# Polar cationic metabolites in cecal contents of control C57BL/6 mice (CE-MS, positive mode)

Cecal contents were collected from untreated control C57BL/6 mice kept under specific pathogen-free conditions. The material was freeze-dried and extracted with methanol, chloroform and water. Polar metabolites were then measured by capillary electrophoresis mass spectrometry in positive ion mode. The cecum holds the bulk of the mouse gut microbiota, so its contents mix diet-derived, host-derived and bacterial metabolites.

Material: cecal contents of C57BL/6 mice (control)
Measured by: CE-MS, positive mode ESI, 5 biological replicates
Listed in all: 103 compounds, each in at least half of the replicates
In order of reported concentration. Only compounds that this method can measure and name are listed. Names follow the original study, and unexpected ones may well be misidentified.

Dihydrouracil
Taurine
Aspartic acid
Glutamic acid
Lysine
Glycine
Alanine
Creatine
Thymidine
Valine
Threonine
Arginine
5-Aminopentanoic acid
Thymine
Serotonin
Urea
Proline
Serine
Leucine
Allantoin
Tyrosine
Glutamine
Isoleucine
Choline
Uridine
Deoxyguanosine
Phenylalanine
4-Aminobenzoic acid
Histidine
Hypoxanthine
Uracil
Asparagine
Glycerophosphocholine
Methionine
Ornithine
Xanthine
Citrulline
gamma-Butyrobetaine
Tryptophan
Spermidine
N-Acetylglucosamine
Inosine
Methionine sulfoxide
Thiamine
Sarcosine
Betaine aldehyde
Ala-Ala
Hypotaurine
Riboflavin
Pipecolic acid
2-Hydroxypentanoic acid
Gly-Leu
N-Acetylornithine
beta-Alanine
Indole-3-acetamide
Pyridoxal
Homoserine
GABA
Nicotinamide
6-Aminohexanoic acid
Cystine
Betaine
Carnitine
N1,N8-Diacetylspermidine
N1-Acetylspermidine
S-Adenosylmethionine
2-Aminoadipic acid
Adenosine
Guanine
Guanosine
Cystathionine
3-Aminoisobutyric acid
Creatinine
Gly-Gly
4-Guanidinobutanoic acid
5'-Methylthioadenosine
N6-Acetyllysine
CAR 2:0
Hydroxyproline
Urocanic acid
Cytidine
Adenine
3-Hydroxyanthranilic acid
Guanidoacetic acid
N-Acetylhistamine
Putrescine
Pyridoxamine
1-Amino-2-propanol
N-Acetylhistidine
7-Methylguanine
Cytosine
N-Methylalanine
Histamine
5-Hydroxylysine
N6,N6,N6-Trimethyllysine
Cadaverine
Agmatine
ADMA
Tyramine
Acetylcholine
5-Aminolevulinic acid
N1,N12-Diacetylspermine
4-Hydroxymethylimidazole

Dihydrouracil, a product of uracil breakdown, tops the list, followed by taurine and free amino acids such as aspartate, glutamate and lysine. Products of bacterial metabolism also appear, including 5-aminopentanoic acid, which comes from lysine and proline fermentation, and the polyamine spermidine.